## Structural maintenance of chromosomes protein 3 (SMC3) in Arabidopsis thaliana

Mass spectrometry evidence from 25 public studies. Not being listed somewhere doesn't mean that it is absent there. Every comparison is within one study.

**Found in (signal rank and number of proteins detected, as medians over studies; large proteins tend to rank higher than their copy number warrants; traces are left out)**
phyllosphere (Methylobacterium extorquens with Arabidopsis thaliana)  rank 290 of 2200 (1 study)
root  rank 1900 of 6200 (4 studies, 1800 to 4800)
leaf  rank 1900 of 4300 (1 study)
cell suspension culture  rank 2200 of 4800 (1 study)
whole plant  rank 2800 of 7500 (2 studies)
cultured cells  rank 2300 of 5100 (2 studies, 2300 to 2400)
seedling  rank 2500 of 5600 (6 studies, 850 to 4100)
shoot  rank 3000 of 5200 (2 studies, 1900 to 4100)
seed  rank 4000 of 7800 (1 study)

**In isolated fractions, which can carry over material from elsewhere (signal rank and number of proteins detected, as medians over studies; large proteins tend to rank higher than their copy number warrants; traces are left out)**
leaf nuclei, nuclear extract  rank 180 of 1600 (1 study)
inflorescence, nuclei-enriched extract  rank 590 of 3200 (1 study)

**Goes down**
leaves of 28-day-old Arabidopsis thaliana plants; pNHP1 line vs wild type: 2.1-fold (n=3)
leaves of 28-day-old Arabidopsis thaliana plants; pNHP2 line vs wild type: 2.1-fold (n=3)
seeds of Arabidopsis thaliana accession Col-0; imbibed (48 h) vs after-ripened seeds, monosomal fraction: 3.1-fold (n=3)
seeds of Arabidopsis thaliana accession Cvi-0; imbibed (48 h) vs after-ripened seeds, monosomal fraction: 2.3-fold (n=3)
Arabidopsis thaliana Col-0 plants; nitrogen starvation vs control with nitrogen: 2.5-fold (n=4)
Arabidopsis thaliana plants; nitrogen starvation vs control with nitrogen, in atg5 knockout: 3.6-fold (n=4)
Arabidopsis thaliana plants; nitrogen starvation vs control with nitrogen, in atg7 knockout: quantified only in atg7 control (n=4)
Arabidopsis thaliana plants; nitrogen starvation vs control with nitrogen, in atg8 nine-gene mutant: quantified only in atg8 control (n=4)

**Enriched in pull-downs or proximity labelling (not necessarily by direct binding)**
anti-GFP pull-downs from nuclei-enriched extracts of leaves of transgenic Arabidopsis thaliana plants; TRB1-GFP pull-down vs EDS1-GFP background control: 2.1-fold (n=3)
anti-GFP pull-downs from nuclei-enriched extracts of leaves of transgenic Arabidopsis thaliana plants; TRB3-GFP pull-down vs EDS1-GFP background control: 2.1-fold (n=3)
streptavidin bead pull-downs of nucleoplasmic extracts from aerial parts of 14-day-old Arabidopsis thaliana Col-0 plants; pri-miR159a stem-loop RNA pull-down vs empty beads: 8.9-fold (n=4)
GFP-trap pull-downs from nuclei of Arabidopsis thaliana shoot tissue; CHR4 pull-down vs YFP alone: 4.9-fold (n=3)